== Rattus norvegicus Btg3 – B-cell translocation gene 3, isoform CRA_b [A0JPM2] ==

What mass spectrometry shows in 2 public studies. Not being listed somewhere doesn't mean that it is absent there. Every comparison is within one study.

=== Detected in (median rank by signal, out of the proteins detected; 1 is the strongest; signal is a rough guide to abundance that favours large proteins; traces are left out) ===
* INS-1E cells: rank 6200 of 10000 (1 study)

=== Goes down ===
* rat INS-1E insulinoma cells | thapsigargin 200 nM (4 h) vs untreated | 2.2-fold (n=2)
* rat INS-1E insulinoma cells | thapsigargin 200 nM (16 h) vs untreated | 2.6-fold (n=2)
* rat INS-1E insulinoma cells | thapsigargin 200 nM (24 h) vs untreated | 2.4-fold (n=2)